== 26S proteasome non-ATPase regulatory subunit 2 homolog (Os02g0146700) in Oryza sativa ==

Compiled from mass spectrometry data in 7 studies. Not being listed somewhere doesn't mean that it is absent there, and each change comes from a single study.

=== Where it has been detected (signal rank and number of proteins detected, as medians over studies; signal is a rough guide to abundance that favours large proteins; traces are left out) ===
- shoot [no. 300 of 4300 (1 study)]
- shoot (Oryza sativa with Rhizoctonia solani) [no. 310 of 4300 (1 study)]
- cultured cells [no. 270 of 1900 (1 study)]
- seed [no. 1100 of 6000 (1 study)]
- leaf [no. 1300 of 7700 (4 studies, 530 to 4700)]
- seedling [no. 1300 of 4200 (1 study)]

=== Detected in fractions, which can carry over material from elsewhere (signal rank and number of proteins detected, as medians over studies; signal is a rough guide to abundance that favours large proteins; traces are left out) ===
- shoot, extracellular vesicles [no. 500 of 3900 (1 study)]
- shoot, extracellular vesicles (Oryza sativa with Rhizoctonia solani) [no. 720 of 3300 (1 study)]